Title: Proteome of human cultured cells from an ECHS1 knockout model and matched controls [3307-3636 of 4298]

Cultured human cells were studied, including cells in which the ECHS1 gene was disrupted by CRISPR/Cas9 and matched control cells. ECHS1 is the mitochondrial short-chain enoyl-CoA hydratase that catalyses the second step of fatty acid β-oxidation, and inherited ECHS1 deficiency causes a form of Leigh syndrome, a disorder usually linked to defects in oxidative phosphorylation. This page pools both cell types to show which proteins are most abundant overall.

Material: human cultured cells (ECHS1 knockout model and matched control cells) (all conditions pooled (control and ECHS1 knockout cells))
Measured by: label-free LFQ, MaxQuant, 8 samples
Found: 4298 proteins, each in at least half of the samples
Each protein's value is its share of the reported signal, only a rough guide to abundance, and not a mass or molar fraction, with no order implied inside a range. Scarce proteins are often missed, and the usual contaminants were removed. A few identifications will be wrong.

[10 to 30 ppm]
AP2-associated protein kinase 1 (AAK1); Alanyl-tRNA editing protein Aarsd1 (AARSD1); Mitochondrial potassium channel ATP-binding subunit (ABCB8); ATP-binding cassette sub-family F member 2 (ABCF2); Phosphatidylserine lipase ABHD16A (ABHD16A); Abl interactor 2 (ABI2); Acyl-CoA dehydrogenase family member 11 (ACAD11); Activin receptor type-1 (ACVR1); Alpha-adducin (ADD1); ADP-ribosylhydrolase ARH3 (ADPRS); Actin filament-associated protein 1 (AFAP1); Protein argonaute-2 (AGO2/AGO3/AGO1); Adenosylhomocysteinase 3 (AHCYL2); Axin interactor, dorsalization-associated protein (AIDA); Androgen-induced gene 1 protein (AIG1); Adenylate kinase isoenzyme 1 (AK1).
Nucleic acid dioxygenase ALKBH1 (ALKBH1); Angiomotin-like protein 1 (AMOTL1); Ankyrin-3 (ANK3); AP-3 complex subunit sigma-1 (AP3S1); Gamma-secretase subunit APH-1A (APH1A); DNA dC->dU-editing enzyme APOBEC-3C (APOBEC3C); RNA helicase aquarius (AQR); Rho guanine nucleotide exchange factor 2 (ARHGEF2); Sodium/potassium-transporting ATPase subunit alpha-3 (ATP1A3); ATR-interacting protein (ATRIP); Aurora kinase A (AURKA); Branched-chain alpha-ketoacid dehydrogenase kinase (BCKDK); BH3-interacting domain death agonist (BID); Bromodomain-containing protein 2 (BRD2); Bromodomain-containing protein 8 (BRD8); Cell adhesion molecule 4 (CADM4).
Calcium/calmodulin-dependent protein kinase type II subunit gamma (CAMK2G); Guided entry of tail-anchored proteins factor CAMLG (CAMLG); Cyclin-H (CCNH); Cyclin-T1 (CCNT1); Cell division cycle protein 20 homolog (CDC20); Cell division cycle protein 23 homolog (CDC23); Borealin (CDCA8); Cyclin-dependent kinase 7 (CDK7); Chromodomain-helicase-DNA-binding protein 2 (CHD2); Choline dehydrogenase, mitochondrial (CHDH); Calcium homeostasis endoplasmic reticulum protein (CHERP); Carbohydrate sulfotransferase 14 (CHST14); Probable cytosolic iron-sulfur protein assembly protein CIAO1 (CIAO1); Anamorsin (CIAPIN1); H(+)/Cl(-) exchange transporter 7 (CLCN7); Clathrin heavy chain 2 (CLTCL1).
Cap-specific mRNA (nucleoside-2'-O-)-methyltransferase 1 (CMTR1); CCR4-NOT transcription complex subunit 1 (CNOT1); CCR4-NOT transcription complex subunit 11 (CNOT11); Coatomer subunit epsilon (COPE); NADPH-dependent 3-demethoxyubiquinone 3-hydroxylase, mitochondrial (COQ7); Cleavage and polyadenylation specificity factor subunit 4 (CPSF4); Adapter molecule crk (CRK); Casein kinase I isoform delta (CSNK1D); Casein kinase II subunit alpha' (CSNK2A2); Cysteine and glycine-rich protein 2 (CSRP2); Cullin-2 (CUL2); Cytochrome P450 20A1 (CYP20A1); Diacylglycerol lipase-beta (DAGLB); Death domain-associated protein 6 (DAXX); DDB1- and CUL4-associated factor 7 (DCAF7); DCN1-like protein 3 (DCUN1D3).
Probable ATP-dependent RNA helicase DDX41 (DDX41); ATP-dependent RNA helicase DDX51 (DDX51); Probable ATP-dependent RNA helicase DDX56 (DDX56); Diacylglycerol kinase epsilon (DGKE); Divergent protein kinase domain 2A (DIPK2A); DnaJ homolog subfamily C member 16 (DNAJC16); Deoxynucleotidyltransferase terminal-interacting protein 1 (DNTTIP1); Dedicator of cytokinesis protein 10 (DOCK10); UDP-N-acetylglucosamine--dolichyl-phosphate N-acetylglucosaminephosphotransferase (DPAGT1); Dihydropyrimidinase-related protein 5 (DPYSL5); Developmentally-regulated GTP-binding protein 2 (DRG2); Dual specificity protein phosphatase 3 (DUSP3); ER degradation-enhancing alpha-mannosidase-like protein 3 (EDEM3); EGF-containing fibulin-like extracellular matrix protein 1 (EFEMP1); EH domain-containing protein 2 (EHD2); Translation initiation factor eIF2B subunit gamma (EIF2B3).
Translation initiation factor eIF2B subunit epsilon (EIF2B5); Enolase-phosphatase E1 (ENOPH1); DNA excision repair protein ERCC-6-like (ERCC6L); Serine/threonine-protein kinase/endoribonuclease IRE1 (ERN1); Exocyst complex component 3 (EXOC3); Nuclease EXOG, mitochondrial (EXOG); Protein FAM91A1 (FAM91A1); Phenylalanine--tRNA ligase, mitochondrial (FARS2); Four and a half LIM domains protein 2 (FHL2); Peptidyl-prolyl cis-trans isomerase FKBP14 (FKBP14); Fos-related antigen 2 (FOSL2); Ferritin heavy chain (FTH1); UAP56-interacting factor (FYTTD1); Frizzled-6 (FZD6); Transcriptional repressor p66-alpha (GATAD2A); 1,4-alpha-glucan-branching enzyme (GBE1).
Lysophospholipase D GDPD1 (GDPD1); Gem-associated protein 4 (GEMIN4); ATPase GET3 (GET3); Glycerol kinase (GK/GK3); mRNA export factor GLE1 (GLE1); Guanine nucleotide-binding protein-like 1 (GNL1); Nucleolar GTP-binding protein 2 (GNL2); Golgi phosphoprotein 3-like (GOLPH3L); G patch domain-containing protein 11 (GPATCH11); Glypican-1 (GPC1); Growth factor receptor-bound protein 10 (GRB10); Maleylacetoacetate isomerase (GSTZ1); General transcription factor IIE subunit 1 (GTF2E1); Guanylate kinase (GUK1); PTB domain-containing engulfment adapter protein 1 (GULP1); GDH/6PGL endoplasmic bifunctional protein (H6PD).
HBS1-like protein (HBS1L); Haloacid dehalogenase-like hydrolase domain-containing protein 3 (HDHD3); E3 ubiquitin-protein ligase HERC2 (HERC2); Huntingtin-interacting protein 1 (HIP1); 3-hydroxy-3-methylglutaryl-coenzyme A reductase (HMGCR); 17-beta-hydroxysteroid dehydrogenase type 2 (HSD17B2); Interferon-induced protein with tetratricopeptide repeats 5 (IFIT5); Immunoglobulin superfamily member 8 (IGSF8); Integrator complex subunit 14 (INTS14); Importin-9 (IPO9); Interferon regulatory factor 2 (IRF2); Pre-mRNA-splicing factor ISY1 homolog (ISY1); Inositol 1,4,5-trisphosphate-gated calcium channel ITPR2 (ITPR2); Intersectin-2 (ITSN2); Lysine-specific demethylase 3B (KDM3B); Kinesin-like protein KIF1A (KIF1A).
KIF-binding protein (KIFBP); Kynurenine--oxoglutarate transaminase 3 (KYAT3); Low-density lipoprotein receptor-related protein 8 (LRP8); Lanosterol synthase (LSS); Leucine zipper protein 1 (LUZP1); LysM and putative peptidoglycan-binding domain-containing protein 3 (LYSMD3); Mitotic spindle assembly checkpoint protein MAD1 (MAD1L1); Membrane-associated guanylate kinase, WW and PDZ domain-containing protein 1 (MAGI1); Protein MAK16 homolog (MAK16); Glycoprotein endo-alpha-1,2-mannosidase (MANEA); MAP/microtubule affinity-regulating kinase 3 (MARK3); Myc-associated zinc finger protein (MAZ); Membrane-bound glycerophospholipid O-acyltransferase 2 (MBOAT2); DNA replication licensing factor MCM2 (MCM2); Chromatin modification-related protein MEAF6 (MEAF6); Mediator of RNA polymerase II transcription subunit 1 (MED1).
Mediator of RNA polymerase II transcription subunit 17 (MED17); Mediator of RNA polymerase II transcription subunit 20 (MED20); Hepatocyte growth factor receptor (MET); Methionine aminopeptidase 1D, mitochondrial (METAP1D); Protein-L-histidine N-pros-methyltransferase (METTL9); [F-actin]-monooxygenase MICAL2 (MICAL2); MOB-like protein phocein (MOB4); MORC family CW-type zinc finger protein 3 (MORC3); Mortality factor 4-like protein 1 (MORF4L1); Mitochondrial fission regulator 1 (MTFR1); Mitochondrial ribosome-associated GTPase 2 (MTG2); Translation initiation factor IF-3, mitochondrial (MTIF3); Unconventional myosin-Id (MYO1D); N-alpha-acetyltransferase 35, NatC auxiliary subunit (NAA35); SH2/SH3 adapter protein NCK1 (NCK1); Nectin-1 (NECTIN1).
E3 ubiquitin-protein ligase NEDD4-like (NEDD4L); Neudesin (NENF); Neuroguidin (NGDN); Nidogen-1 (NID1); NIF3-like protein 1 (NIF3L1); Nuclear receptor subfamily 2 group C member 2 (NR2C2); Ribosome biogenesis protein NSA2 homolog (NSA2); NudC domain-containing protein 2 (NUDCD2); FMR1-interacting protein NUFIP2 (NUFIP2); Origin recognition complex subunit 2 (ORC2); Origin recognition complex subunit 4 (ORC4); Endoplasmic reticulum protein SC65 (P3H4); Proton-activated chloride channel (PACC1); POZ-, AT hook-, and zinc finger-containing protein 1 (PATZ1); Lymphokine-activated killer T-cell-originated protein kinase (PBK); Pre-B-cell leukemia transcription factor 2 (PBX2).
Procollagen C-endopeptidase enhancer 1 (PCOLCE); Programmed cell death protein 4 (PDCD4); Programmed cell death protein 5 (PDCD5); [Pyruvate dehydrogenase (acetyl-transferring)] kinase isozyme 1, mitochondrial (PDK1); [Pyruvate dehydrogenase (acetyl-transferring)] kinase isozyme 3, mitochondrial (PDK3); Peroxisomal biogenesis factor 3 (PEX3); Polyhomeotic-like protein 2 (PHC2); Phosphatidylinositol 5-phosphate 4-kinase type-2 alpha (PIP4K2A); Phospholipase A-2-activating protein (PLAA); Tissue-type plasminogen activator (PLAT); Phospholipase D1 (PLD1); Pleckstrin homology domain-containing family A member 5 (PLEKHA5); Pleckstrin homology domain-containing family F member 2 (PLEKHF2); Plastin-1 (PLS1); Pyridoxine-5'-phosphate oxidase (PNPO); DNA-directed RNA polymerase I subunit RPA2 (POLR1B).
DNA-directed RNA polymerase I subunit RPA49 (POLR1E); DNA-directed RNA polymerase I subunit RPA43 (POLR1F); Liprin-alpha-1 (PPFIA1); Peptidyl-prolyl cis-trans isomerase G (PPIG); Serine/threonine-protein phosphatase 1 regulatory subunit 10 (PPP1R10); Serine/threonine-protein phosphatase 2A 56 kDa regulatory subunit epsilon isoform (PPP2R5E); Polyglutamine-binding protein 1 (PQBP1); U4/U6 small nuclear ribonucleoprotein Prp3 (PRPF3); Protein PRRC2A (PRRC2A); 26S proteasome non-ATPase regulatory subunit 9 (PSMD9); Proteasome inhibitor PI31 subunit (PSMF1); Proteasome assembly chaperone 2 (PSMG2); Proteasome assembly chaperone 3 (PSMG3); Pentatricopeptide repeat-containing protein 2, mitochondrial (PTCD2); Phosphatidylserine synthase 2 (PTDSS2); Serine/threonine-protein phosphatase 2A activator (PTPA).
Tyrosine-protein phosphatase non-receptor type 9 (PTPN9); Receptor-type tyrosine-protein phosphatase eta (PTPRJ); Pentraxin-related protein PTX3 (PTX3); Glutaminyl-peptide cyclotransferase-like protein (QPCTL); Ras-related protein Rab-3C (RAB3C); Ras-related protein Rab-43 (RAB43/BRI3BP/LAMB3/…); Rap1 GTPase-GDP dissociation stimulator 1 (RAP1GDS1); RNA-binding protein 15 (RBM15); Transcription factor p65 (RELA); Transcription factor RelB (RELB); All-trans-retinol 13,14-reductase (RETSAT); RNA exonuclease 4 (REXO4); MHC class II regulatory factor RFX1 (RFX1); Ras and Rab interactor 1 (RIN1); Ribosomal oxygenase 1 (RIOX1); E3 ubiquitin-protein ligase RNF114 (RNF114).
E3 ubiquitin-protein ligase RNF149 (RNF149); RNA-binding protein RO60 (RO60); Rho-associated protein kinase 1 (ROCK1); RNA polymerase II-associated protein 3 (RPAP3); RING finger and SPRY domain-containing protein 1 (RSPRY1); Runt-related transcription factor 1 (RUNX1); N-terminal kinase-like protein (SCYL1); Syndecan-1 (SDC1); Protein transport protein Sec24B (SEC24B); Selenoprotein S (SELENOS); Semaphorin-4B (SEMA4B); Sentrin-specific protease 3 (SENP3); Actin-histidine N-methyltransferase (SETD3); SAGA-associated factor 29 (SGF29); Adapter SH3BGRL (SH3BGRL); SH3 domain-binding protein 4 (SH3BP4).
SH3 and PX domain-containing protein 2B (SH3PXD2B); Nucleotide exchange factor SIL1 (SIL1); Signal-induced proliferation-associated 1-like protein 1 (SIPA1L1); Tyrosine-protein phosphatase non-receptor type substrate 1 (SIRPA); NAD-dependent protein deacylase sirtuin-5, mitochondrial (SIRT5); NAD-dependent protein deacylase sirtuin-6 (SIRT6); Mitochondrial 2-oxodicarboxylate carrier (SLC25A21); Zinc transporter 6 (SLC30A6); Solute carrier family 35 member E1 (SLC35E1); Solute carrier family 35 member G2 (SLC35G2); Zinc transporter ZIP10 (SLC39A10); Solute carrier family 67 member A1 (SLC67A1); Schlafen family member 5 (SLFN5); Stromal membrane-associated protein 2 (SMAP2); SWI/SNF-related matrix-associated actin-dependent regulator of chromatin subfamily D member 2 (SMARCD2); Survival motor neuron protein (SMN1).
Synaptosomal-associated protein 29 (SNAP29); Sorting nexin-18 (SNX18); Sorting nexin-4 (SNX4); Sorting nexin-8 (SNX8); Transcription factor Sp1 (SP1); C-Jun-amino-terminal kinase-interacting protein 4 (SPAG9); Spermatogenesis-associated protein 20 (SPATA20); Spindlin-1 (SPIN1); Sprouty-related, EVH1 domain-containing protein 1 (SPRED1); Steroid receptor RNA activator 1 (SRA1); Proto-oncogene tyrosine-protein kinase Src (SRC); SLIT-ROBO Rho GTPase-activating protein 2 (SRGAP2/SRGAP2C); Sushi repeat-containing protein SRPX (SRPX); Cohesin subunit SA-1 (STAG1); STARD3 N-terminal-like protein (STARD3NL); Serine/threonine-protein kinase 3 (STK3).
Syntaxin-3 (STX3); Sin3 histone deacetylase corepressor complex component SDS3 (SUDS3); Surfeit locus protein 6 (SURF6); Synaptogyrin-1 (SYNGR1); Transcription initiation factor TFIID subunit 5 (TAF5); Transcription initiation factor TFIID subunit 6 (TAF6); Transmembrane anterior posterior transformation protein 1 homolog (TAPT1); Tubulin-specific chaperone D (TBCD); Tyrosyl-DNA phosphodiesterase 1 (TDP1); Telomeric repeat-binding factor 2 (TERF2); 52 kDa repressor of the inhibitor of the protein kinase (THAP12); Cytotoxic granule associated RNA binding protein TIA1 (TIA1); Mitochondrial import inner membrane translocase subunit Tim8 B (TIMM8B); Transducin-like enhancer protein 3 (TLE3); Talin-2 (TLN2); Complex I assembly factor TMEM126B, mitochondrial (TMEM126B).
Tenascin (TNC); Transportin-3 (TNPO3); Target of EGR1 protein 1 (TOE1); EKC/KEOPS complex subunit TP53RK (TP53RK); Tropomyosin alpha-1 chain (TPM1); Cdc42-interacting protein 4 (TRIP10); Mitochondrial tRNA-specific 2-thiouridylase 1 (TRMU); Pseudouridylate synthase TRUB1 (TRUB1); Pseudouridylate synthase TRUB2, mitochondrial (TRUB2); Thioredoxin domain-containing protein 15 (TXNDC15); SUMO-activating enzyme subunit 2 (UBA2); (E3-independent) E2 ubiquitin-conjugating enzyme (UBE2O); UBX domain-containing protein 8 (UBXN8); Uridine-cytidine kinase 2 (UCK2); Regulator of nonsense transcripts 2 (UPF2); Regulator of nonsense transcripts 3B (UPF3B).
Upstream stimulatory factor 2 (USF2); Ubiquitin carboxyl-terminal hydrolase 19 (USP19); Ubiquitin carboxyl-terminal hydrolase 5 (USP5); Synaptic vesicle membrane protein VAT-1 homolog-like (VAT1L); Vacuolar protein-sorting-associated protein 25 (VPS25); Vacuolar protein sorting-associated protein 51 homolog (VPS51); Vacuolar protein sorting-associated protein 53 homolog (VPS53); Vacuolar protein sorting-associated protein VTA1 homolog (VTA1); WD repeat-containing protein 11 (WDR11); WD repeat-containing protein 48 (WDR48); WD repeat-containing protein 70 (WDR70); WD repeat-containing protein 74 (WDR74); Pre-mRNA-splicing regulator WTAP (WTAP); Pre-mRNA-splicing factor SYF1 (XAB2); Exportin-5 (XPO5); Xyloside xylosyltransferase 1 (XXYLT1).
Transcriptional coactivator YAP1 (YAP1); Protein YIPF6 (YIPF6); YTH domain-containing family protein 1 (YTHDF1); Zinc finger CCCH-type antiviral protein 1-like (ZC3HAV1L); Palmitoyltransferase ZDHHC18 (ZDHHC18/ZDHHC14); Palmitoyltransferase ZDHHC6 (ZDHHC6); Zinc finger MYM-type protein 4 (ZMYM4); Zinc finger MYND domain-containing protein 11 (ZMYND11); Zinc finger protein 687 (ZNF687); Zinc finger protein ZPR1 (ZPR1).